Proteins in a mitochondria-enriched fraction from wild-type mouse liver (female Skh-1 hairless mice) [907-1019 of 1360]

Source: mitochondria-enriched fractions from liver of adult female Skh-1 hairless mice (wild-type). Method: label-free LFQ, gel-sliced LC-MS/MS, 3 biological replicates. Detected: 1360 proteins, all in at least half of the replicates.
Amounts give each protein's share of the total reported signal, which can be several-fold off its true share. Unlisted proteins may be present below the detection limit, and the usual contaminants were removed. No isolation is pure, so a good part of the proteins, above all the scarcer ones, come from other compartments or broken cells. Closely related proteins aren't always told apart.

{"Rank": 907, "Symbol": "Mrpl37", "Name": "Large ribosomal subunit protein mL37", "Amount (ppm)": 32, "Seen in": "3/3", "Usual location": "mitochondrion"}
{"Rank": 908, "Symbol": "Rps3a", "Name": "Small ribosomal subunit protein eS1", "Amount (ppm)": 31, "Seen in": "3/3", "Usual location": "cytoplasm and nucleus"}
{"Rank": 909, "Symbol": "Selenoo", "Name": "Protein adenylyltransferase SelO, mitochondrial", "Amount (ppm)": 31, "Seen in": "3/3", "Usual location": "mitochondrion"}
{"Rank": 910, "Symbol": "Hsd17b11", "Name": "Estradiol 17-beta-dehydrogenase 11", "Amount (ppm)": 31, "Seen in": "3/3", "Usual location": "endoplasmic reticulum and lipid droplet"}
{"Rank": 911, "Symbol": "Eef1g", "Name": "Elongation factor 1-gamma", "Amount (ppm)": 31, "Seen in": "3/3", "Usual location": ""}
{"Rank": 912, "Symbol": "Dap3", "Name": "Small ribosomal subunit protein mS29", "Amount (ppm)": 31, "Seen in": "3/3", "Usual location": "mitochondrion"}
{"Rank": 913, "Symbol": "Gnb2", "Name": "Guanine nucleotide-binding protein G(I)/G(S)/G(T) subunit beta-2", "Amount (ppm)": 31, "Seen in": "3/3", "Usual location": "cytoplasm and perinuclear region"}
{"Rank": 914, "Symbol": "Surf1", "Name": "Surfeit locus protein 1", "Amount (ppm)": 31, "Seen in": "3/3", "Usual location": "mitochondrion"}
{"Rank": 915, "Symbol": "Cd38", "Name": "ADP-ribosyl cyclase/cyclic ADP-ribose hydrolase 1", "Amount (ppm)": 31, "Seen in": "3/3", "Usual location": "membrane"}
{"Rank": 916, "Symbol": "Cmbl", "Name": "Carboxymethylenebutenolidase homolog", "Amount (ppm)": 31, "Seen in": "3/3", "Usual location": "cytoplasm and cytosol"}
{"Rank": 917, "Symbol": "Aldoa", "Name": "Fructose-bisphosphate aldolase A", "Amount (ppm)": 31, "Seen in": "3/3", "Usual location": "cytoplasm and myofibril"}
{"Rank": 918, "Symbol": "Slc25a23", "Name": "Mitochondrial adenyl nucleotide antiporter SLC25A23", "Amount (ppm)": 31, "Seen in": "3/3", "Usual location": "mitochondrion"}
{"Rank": 919, "Symbol": "Mrrf", "Name": "Ribosome-recycling factor, mitochondrial", "Amount (ppm)": 30, "Seen in": "3/3", "Usual location": "mitochondrion"}
{"Rank": 920, "Symbol": "Rtn4ip1", "Name": "NAD(P)H oxidoreductase RTN4IP1, mitochondrial", "Amount (ppm)": 30, "Seen in": "3/3", "Usual location": "mitochondrion"}
{"Rank": 921, "Symbol": "Ctnnd1", "Name": "Catenin delta-1", "Amount (ppm)": 30, "Seen in": "3/3", "Usual location": "cell junction and adherens junction"}
{"Rank": 922, "Symbol": "Iba57", "Name": "Iron-sulfur cluster assembly factor IBA57, mitochondrial", "Amount (ppm)": 30, "Seen in": "3/3", "Usual location": "mitochondrion"}
{"Rank": 923, "Symbol": "Clpb", "Name": "Mitochondrial disaggregase", "Amount (ppm)": 30, "Seen in": "3/3", "Usual location": "mitochondrion"}
{"Rank": 924, "Symbol": "Mrc1", "Name": "Macrophage mannose receptor 1", "Amount (ppm)": 30, "Seen in": "3/3", "Usual location": "endosome membrane and cell membrane"}
{"Rank": 925, "Symbol": "Rps12", "Name": "Small ribosomal subunit protein eS12", "Amount (ppm)": 30, "Seen in": "3/3", "Usual location": "nucleus and nucleolus"}
{"Rank": 926, "Symbol": "Ostc", "Name": "Oligosaccharyltransferase complex subunit OSTC", "Amount (ppm)": 30, "Seen in": "3/3", "Usual location": "endoplasmic reticulum and membrane"}
{"Rank": 927, "Symbol": "Ddrgk1", "Name": "DDRGK domain-containing protein 1", "Amount (ppm)": 30, "Seen in": "3/3", "Usual location": "endoplasmic reticulum"}
{"Rank": 928, "Symbol": "Nfu1", "Name": "NFU1 iron-sulfur cluster scaffold homolog, mitochondrial", "Amount (ppm)": 30, "Seen in": "3/3", "Usual location": "mitochondrion and cytoplasm"}
{"Rank": 929, "Symbol": "Sdf2l1", "Name": "Stromal cell-derived factor 2-like protein 1", "Amount (ppm)": 30, "Seen in": "3/3", "Usual location": "endoplasmic reticulum"}
{"Rank": 930, "Symbol": "Mrpl13", "Name": "Large ribosomal subunit protein uL13m", "Amount (ppm)": 30, "Seen in": "3/3", "Usual location": "mitochondrion"}
{"Rank": 931, "Symbol": "Arsb", "Name": "Arylsulfatase B", "Amount (ppm)": 30, "Seen in": "3/3", "Usual location": "lysosome and cell surface"}
{"Rank": 932, "Symbol": "Xpnpep3", "Name": "Xaa-Pro aminopeptidase 3", "Amount (ppm)": 29, "Seen in": "3/3", "Usual location": "mitochondrion and cytoplasm"}
{"Rank": 933, "Symbol": "Mrpl28", "Name": "Large ribosomal subunit protein bL28m", "Amount (ppm)": 29, "Seen in": "3/3", "Usual location": "mitochondrion"}
{"Rank": 934, "Symbol": "Sec63", "Name": "Translocation protein SEC63 homolog", "Amount (ppm)": 29, "Seen in": "3/3", "Usual location": "endoplasmic reticulum"}
{"Rank": 935, "Symbol": "Ap2m1", "Name": "AP-2 complex subunit mu", "Amount (ppm)": 29, "Seen in": "3/3", "Usual location": "cell membrane and membrane"}
{"Rank": 936, "Symbol": "Pla2g15", "Name": "Lysosomal phospholipase A and acyltransferase", "Amount (ppm)": 29, "Seen in": "3/3", "Usual location": "secreted and lysosome"}
{"Rank": 937, "Symbol": "Gfer", "Name": "FAD-linked sulfhydryl oxidase ALR", "Amount (ppm)": 29, "Seen in": "3/3", "Usual location": "mitochondrion"}
{"Rank": 938, "Symbol": "Pex11b", "Name": "Peroxisomal membrane protein 11B", "Amount (ppm)": 29, "Seen in": "3/3", "Usual location": "peroxisome"}
{"Rank": 939, "Symbol": "Magt1", "Name": "Dolichyl-diphosphooligosaccharide--protein glycosyltransferase subunit MAGT1", "Amount (ppm)": 29, "Seen in": "3/3", "Usual location": "cell membrane and endoplasmic reticulum"}
{"Rank": 940, "Symbol": "Vtn", "Name": "Vitronectin", "Amount (ppm)": 29, "Seen in": "3/3", "Usual location": "secreted and extracellular space"}
{"Rank": 941, "Symbol": "Mrpl3", "Name": "Large ribosomal subunit protein uL3m", "Amount (ppm)": 29, "Seen in": "3/3", "Usual location": "mitochondrion"}
{"Rank": 942, "Symbol": "Mrpl58", "Name": "Large ribosomal subunit protein mL62", "Amount (ppm)": 28, "Seen in": "3/3", "Usual location": "mitochondrion"}
{"Rank": 943, "Symbol": "Gnas", "Name": "Guanine nucleotide-binding protein G(s) subunit alpha isoforms short", "Amount (ppm)": 28, "Seen in": "3/3", "Usual location": "cell membrane"}
{"Rank": 944, "Symbol": "Slc25a16", "Name": "Solute carrier family 25 member 16", "Amount (ppm)": 28, "Seen in": "3/3", "Usual location": "mitochondrion"}
{"Rank": 945, "Symbol": "Rer1", "Name": "Protein RER1", "Amount (ppm)": 28, "Seen in": "3/3", "Usual location": "Golgi"}
{"Rank": 946, "Symbol": "Mrpl24", "Name": "Large ribosomal subunit protein uL24m", "Amount (ppm)": 28, "Seen in": "3/3", "Usual location": "mitochondrion"}
{"Rank": 947, "Symbol": "Rpl23a", "Name": "Large ribosomal subunit protein uL23", "Amount (ppm)": 28, "Seen in": "3/3", "Usual location": "cytoplasm and nucleus"}
{"Rank": 948, "Symbol": "Cyp3a16", "Name": "Cytochrome P450 3A16", "Amount (ppm)": 28, "Seen in": "2/3", "Usual location": "endoplasmic reticulum and microsome membrane"}
{"Rank": 949, "Symbol": "Tbrg4", "Name": "FAST kinase domain-containing protein 4", "Amount (ppm)": 27, "Seen in": "3/3", "Usual location": "mitochondrion"}
{"Rank": 950, "Symbol": "Stmp1", "Name": "Short transmembrane mitochondrial protein 1", "Amount (ppm)": 27, "Seen in": "3/3", "Usual location": "mitochondrion"}
{"Rank": 951, "Symbol": "Derl2", "Name": "Derlin-2", "Amount (ppm)": 27, "Seen in": "2/3", "Usual location": "endoplasmic reticulum"}
{"Rank": 952, "Symbol": "Sigmar1", "Name": "Sigma non-opioid intracellular receptor 1", "Amount (ppm)": 27, "Seen in": "3/3", "Usual location": "nucleus and cytoplasmic vesicle"}
{"Rank": 953, "Symbol": "Pabpc1", "Name": "Polyadenylate-binding protein 1", "Amount (ppm)": 27, "Seen in": "3/3", "Usual location": "cytoplasm and stress granule"}
{"Rank": 954, "Symbol": "Coa7", "Name": "Cytochrome c oxidase assembly factor 7", "Amount (ppm)": 27, "Seen in": "3/3", "Usual location": "mitochondrion"}
{"Rank": 955, "Symbol": "Bri3bp", "Name": "BRI3-binding protein", "Amount (ppm)": 26, "Seen in": "2/3", "Usual location": "mitochondrion"}
{"Rank": 956, "Symbol": "Ighg/Ighg2a", "Name": "Ig gamma-2A chain C region, A allele", "Amount (ppm)": 26, "Seen in": "3/3", "Usual location": ""}
{"Rank": 957, "Symbol": "Sc5d", "Name": "Lathosterol oxidase", "Amount (ppm)": 26, "Seen in": "3/3", "Usual location": "endoplasmic reticulum"}
{"Rank": 958, "Symbol": "Mcu", "Name": "Calcium uniporter protein, mitochondrial", "Amount (ppm)": 26, "Seen in": "3/3", "Usual location": "mitochondrion"}
{"Rank": 959, "Symbol": "Sco2", "Name": "Protein SCO2 homolog, mitochondrial", "Amount (ppm)": 26, "Seen in": "3/3", "Usual location": "mitochondrion"}
{"Rank": 960, "Symbol": "Etfrf1", "Name": "Electron transfer flavoprotein regulatory factor 1", "Amount (ppm)": 26, "Seen in": "3/3", "Usual location": "mitochondrion"}
{"Rank": 961, "Symbol": "Dhcr24", "Name": "Delta(24)-sterol reductase", "Amount (ppm)": 26, "Seen in": "3/3", "Usual location": "endoplasmic reticulum and Golgi"}
{"Rank": 962, "Symbol": "Pnpo", "Name": "Pyridoxine-5'-phosphate oxidase", "Amount (ppm)": 26, "Seen in": "3/3", "Usual location": ""}
{"Rank": 963, "Symbol": "Spcs1", "Name": "Signal peptidase complex subunit 1", "Amount (ppm)": 26, "Seen in": "3/3", "Usual location": "endoplasmic reticulum"}
{"Rank": 964, "Symbol": "Ces2c", "Name": "Acylcarnitine hydrolase", "Amount (ppm)": 26, "Seen in": "3/3", "Usual location": "microsome and endoplasmic reticulum"}
{"Rank": 965, "Symbol": "Higd1a", "Name": "HIG1 domain family member 1A, mitochondrial", "Amount (ppm)": 26, "Seen in": "3/3", "Usual location": "mitochondrion"}
{"Rank": 966, "Symbol": "Rpl35a", "Name": "Large ribosomal subunit protein eL33", "Amount (ppm)": 26, "Seen in": "2/3", "Usual location": "cytoplasm"}
{"Rank": 967, "Symbol": "Mrps30", "Name": "Large ribosomal subunit protein mL65", "Amount (ppm)": 26, "Seen in": "3/3", "Usual location": "mitochondrion"}
{"Rank": 968, "Symbol": "Ddx1", "Name": "ATP-dependent RNA helicase DDX1", "Amount (ppm)": 26, "Seen in": "2/3", "Usual location": "nucleus and cytoplasm"}
{"Rank": 969, "Symbol": "Coq7", "Name": "NADPH-dependent 3-demethoxyubiquinone 3-hydroxylase, mitochondrial", "Amount (ppm)": 25, "Seen in": "3/3", "Usual location": "mitochondrion"}
{"Rank": 970, "Symbol": "Asl", "Name": "Argininosuccinate lyase", "Amount (ppm)": 25, "Seen in": "3/3", "Usual location": ""}
{"Rank": 971, "Symbol": "Sec14l2", "Name": "SEC14-like protein 2", "Amount (ppm)": 25, "Seen in": "3/3", "Usual location": "cytoplasm and nucleus"}
{"Rank": 972, "Symbol": "Ap2b1", "Name": "AP-2 complex subunit beta", "Amount (ppm)": 25, "Seen in": "3/3", "Usual location": "cell membrane and membrane"}
{"Rank": 973, "Symbol": "Itih2", "Name": "Inter-alpha-trypsin inhibitor heavy chain H2", "Amount (ppm)": 25, "Seen in": "3/3", "Usual location": "secreted"}
{"Rank": 974, "Symbol": "Ehd3", "Name": "EH domain-containing protein 3", "Amount (ppm)": 25, "Seen in": "3/3", "Usual location": "recycling endosome membrane and cell membrane"}
{"Rank": 975, "Symbol": "Mmgt1", "Name": "ER membrane protein complex subunit 5", "Amount (ppm)": 25, "Seen in": "3/3", "Usual location": "endoplasmic reticulum and Golgi"}
{"Rank": 976, "Symbol": "Atp6v1a", "Name": "V-type proton ATPase catalytic subunit A", "Amount (ppm)": 25, "Seen in": "3/3", "Usual location": "cytoplasm and cytosol"}
{"Rank": 977, "Symbol": "Gnmt", "Name": "Glycine N-methyltransferase", "Amount (ppm)": 24, "Seen in": "2/3", "Usual location": "cytoplasm"}
{"Rank": 978, "Symbol": "Ndufa11", "Name": "NADH dehydrogenase [ubiquinone] 1 alpha subcomplex subunit 11", "Amount (ppm)": 24, "Seen in": "3/3", "Usual location": "mitochondrion"}
{"Rank": 979, "Symbol": "Ncln", "Name": "BOS complex subunit NCLN", "Amount (ppm)": 24, "Seen in": "3/3", "Usual location": "endoplasmic reticulum"}
{"Rank": 980, "Symbol": "Septin2", "Name": "Septin-2", "Amount (ppm)": 24, "Seen in": "3/3", "Usual location": "cytoplasm and cytoskeleton"}
{"Rank": 981, "Symbol": "Igtp", "Name": "Immunity-related GTPase family M protein 3", "Amount (ppm)": 24, "Seen in": "3/3", "Usual location": "endoplasmic reticulum and cytoplasmic vesicle membrane"}
{"Rank": 982, "Symbol": "Myo1c", "Name": "Unconventional myosin-Ic", "Amount (ppm)": 24, "Seen in": "3/3", "Usual location": "cytoplasm and nucleus"}
{"Rank": 983, "Symbol": "Agk", "Name": "Acylglycerol kinase, mitochondrial", "Amount (ppm)": 24, "Seen in": "3/3", "Usual location": "mitochondrion"}
{"Rank": 984, "Symbol": "Plpbp", "Name": "Pyridoxal phosphate homeostasis protein", "Amount (ppm)": 23, "Seen in": "3/3", "Usual location": ""}
{"Rank": 985, "Symbol": "Nhlrc3", "Name": "NHL repeat-containing protein 3", "Amount (ppm)": 23, "Seen in": "3/3", "Usual location": ""}
{"Rank": 986, "Symbol": "Ecsit", "Name": "Evolutionarily conserved signaling intermediate in Toll pathway, mitochondrial", "Amount (ppm)": 23, "Seen in": "3/3", "Usual location": "cytoplasm and nucleus"}
{"Rank": 987, "Symbol": "Emc2", "Name": "ER membrane protein complex subunit 2", "Amount (ppm)": 23, "Seen in": "3/3", "Usual location": "endoplasmic reticulum"}
{"Rank": 988, "Symbol": "Bcs1l", "Name": "Mitochondrial chaperone BCS1", "Amount (ppm)": 23, "Seen in": "3/3", "Usual location": "mitochondrion"}
{"Rank": 989, "Symbol": "Oxa1l", "Name": "Mitochondrial inner membrane protein OXA1L", "Amount (ppm)": 23, "Seen in": "3/3", "Usual location": "mitochondrion"}
{"Rank": 990, "Symbol": "Rps2", "Name": "Small ribosomal subunit protein uS5", "Amount (ppm)": 23, "Seen in": "3/3", "Usual location": "cytoplasm and nucleus"}
{"Rank": 991, "Symbol": "Tapbp", "Name": "Tapasin", "Amount (ppm)": 23, "Seen in": "3/3", "Usual location": "endoplasmic reticulum"}
{"Rank": 992, "Symbol": "Scarb1", "Name": "Scavenger receptor class B member 1", "Amount (ppm)": 23, "Seen in": "3/3", "Usual location": "cell membrane and membrane"}
{"Rank": 993, "Symbol": "Ftcd", "Name": "Formimidoyltransferase-cyclodeaminase", "Amount (ppm)": 23, "Seen in": "3/3", "Usual location": "cytoplasm and cytoskeleton"}
{"Rank": 994, "Symbol": "Mrpl43", "Name": "Large ribosomal subunit protein mL43", "Amount (ppm)": 23, "Seen in": "3/3", "Usual location": "mitochondrion"}
{"Rank": 995, "Symbol": "Afg3l1", "Name": "Mitochondrial inner membrane m-AAA protease component AFG3L1", "Amount (ppm)": 23, "Seen in": "3/3", "Usual location": "mitochondrion"}
{"Rank": 996, "Symbol": "Coq5", "Name": "2-methoxy-6-polyprenyl-1,4-benzoquinol methylase, mitochondrial", "Amount (ppm)": 23, "Seen in": "3/3", "Usual location": "mitochondrion"}
{"Rank": 997, "Symbol": "Tmbim6", "Name": "Bax inhibitor 1", "Amount (ppm)": 23, "Seen in": "3/3", "Usual location": "endoplasmic reticulum"}
{"Rank": 998, "Symbol": "Ppox", "Name": "Protoporphyrinogen oxidase", "Amount (ppm)": 22, "Seen in": "3/3", "Usual location": "mitochondrion"}
{"Rank": 999, "Symbol": "Ugt2b35", "Name": "UDP-glucuronosyltransferase", "Amount (ppm)": 22, "Seen in": "3/3", "Usual location": ""}
{"Rank": 1000, "Symbol": "F2", "Name": "Prothrombin", "Amount (ppm)": 22, "Seen in": "3/3", "Usual location": ""}
{"Rank": 1001, "Symbol": "Slc10a1", "Name": "Hepatic sodium/bile acid cotransporter", "Amount (ppm)": 22, "Seen in": "3/3", "Usual location": "cell membrane"}
{"Rank": 1002, "Symbol": "Ankfy1", "Name": "Rabankyrin-5", "Amount (ppm)": 22, "Seen in": "3/3", "Usual location": "cytoplasm and endosome membrane"}
{"Rank": 1003, "Symbol": "Serhl", "Name": "Serine hydrolase-like protein", "Amount (ppm)": 22, "Seen in": "2/3", "Usual location": "cytoplasm and perinuclear region"}
{"Rank": 1004, "Symbol": "Mrps5", "Name": "Small ribosomal subunit protein uS5m", "Amount (ppm)": 22, "Seen in": "3/3", "Usual location": "mitochondrion"}
{"Rank": 1005, "Symbol": "Ndufa1", "Name": "NADH dehydrogenase [ubiquinone] 1 alpha subcomplex subunit 1", "Amount (ppm)": 22, "Seen in": "3/3", "Usual location": "mitochondrion"}
{"Rank": 1006, "Symbol": "Napg", "Name": "Gamma-soluble NSF attachment protein", "Amount (ppm)": 22, "Seen in": "3/3", "Usual location": "membrane and Golgi"}
{"Rank": 1007, "Symbol": "Tmed7", "Name": "Transmembrane p24-trafficking protein 7", "Amount (ppm)": 22, "Seen in": "3/3", "Usual location": ""}
{"Rank": 1008, "Symbol": "Hmgb1", "Name": "High mobility group protein B1", "Amount (ppm)": 21, "Seen in": "3/3", "Usual location": "nucleus and cytoplasm"}
{"Rank": 1009, "Symbol": "Sec24c", "Name": "SEC24 related gene family, member C (S. cerevisiae), isoform CRA_a", "Amount (ppm)": 21, "Seen in": "3/3", "Usual location": ""}
{"Rank": 1010, "Symbol": "Timmdc1", "Name": "Complex I assembly factor TIMMDC1, mitochondrial", "Amount (ppm)": 21, "Seen in": "3/3", "Usual location": "mitochondrion"}
{"Rank": 1011, "Symbol": "Smpdl3a", "Name": "Cyclic GMP-AMP phosphodiesterase SMPDL3A", "Amount (ppm)": 21, "Seen in": "3/3", "Usual location": "secreted"}
{"Rank": 1012, "Symbol": "Comtd1", "Name": "Catechol O-methyltransferase domain-containing protein 1", "Amount (ppm)": 21, "Seen in": "3/3", "Usual location": "membrane"}
{"Rank": 1013, "Symbol": "Prdx6", "Name": "Peroxiredoxin-6", "Amount (ppm)": 21, "Seen in": "3/3", "Usual location": "cytoplasm and lysosome"}
{"Rank": 1014, "Symbol": "Calu", "Name": "Calumenin", "Amount (ppm)": 21, "Seen in": "3/3", "Usual location": "endoplasmic reticulum and Golgi"}
{"Rank": 1015, "Symbol": "Rab18", "Name": "Ras-related protein Rab-18", "Amount (ppm)": 21, "Seen in": "3/3", "Usual location": "endoplasmic reticulum and Golgi"}
{"Rank": 1016, "Symbol": "Slc29a1", "Name": "Equilibrative nucleoside transporter 1", "Amount (ppm)": 21, "Seen in": "3/3", "Usual location": "basolateral cell membrane and apical cell membrane"}
{"Rank": 1017, "Symbol": "Lrp1", "Name": "Prolow-density lipoprotein receptor-related protein 1", "Amount (ppm)": 21, "Seen in": "3/3", "Usual location": "cell membrane and membrane"}
{"Rank": 1018, "Symbol": "Rps9", "Name": "Small ribosomal subunit protein uS4", "Amount (ppm)": 21, "Seen in": "3/3", "Usual location": "cytoplasm and nucleus"}
{"Rank": 1019, "Symbol": "Paqr9", "Name": "Membrane progesterone receptor epsilon", "Amount (ppm)": 20, "Seen in": "3/3", "Usual location": "cell membrane"}